# Liver nucleotides and NAD(P) after GalNAc-siRNA knockdown of ChREBP in high-fat/high-sucrose-fed rats

ChREBP is a carbohydrate-responsive transcription factor that controls many hepatic metabolic genes. Here it was silenced in hepatocytes of male obese-prone rats on a high-fat, high-sucrose diet with a GalNAc-conjugated siRNA, and compared with a non-targeting siRNA. Nucleotides, purine synthesis intermediates and pyridine nucleotides were measured by targeted LC-MS/MS in methanol extracts of liver.

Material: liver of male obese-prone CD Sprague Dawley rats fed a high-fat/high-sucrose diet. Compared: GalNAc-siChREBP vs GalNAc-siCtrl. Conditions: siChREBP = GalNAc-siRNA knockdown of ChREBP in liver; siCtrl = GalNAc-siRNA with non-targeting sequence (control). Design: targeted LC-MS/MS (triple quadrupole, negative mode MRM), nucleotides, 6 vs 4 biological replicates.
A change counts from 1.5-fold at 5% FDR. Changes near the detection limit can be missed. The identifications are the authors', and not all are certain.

Of 18 compounds tested, 4 were higher and 9 lower in “siChREBP” than in “siCtrl”.

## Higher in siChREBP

| molecule | fold | q |
| --- | --- | --- |
| AICAR-P | 5.4-fold | 0.01 |
| PRPP | 4.2-fold | 0.003 |
| AICAR | 3.6-fold | 0.003 |
| UTP | 2.4-fold | 0.02 |

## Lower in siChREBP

| name | fold | q |
| --- | --- | --- |
| Nicotinic acid mononucleotide | 4-fold | 0.003 |
| IMP | 2.8-fold | 0.001 |
| NAD+ | 2.2-fold | 5e-05 |
| GMP | 2-fold | 5e-05 |
| NADPH | 2-fold | 0.0005 |
| NADH | 2-fold | 0.0003 |
| AMP | 2-fold | 0.0003 |
| NADP+ | 1.7-fold | 0.001 |
| UMP | 1.7-fold | 0.0005 |

AICAR monophosphate (ZMP), AICAR and PRPP accumulate while IMP and GMP fall, which points to a block at the last steps of de novo purine synthesis, where ZMP is converted to IMP. Nicotinic acid mononucleotide and all four NAD(P) forms are lower, indicating a smaller pyridine nucleotide pool.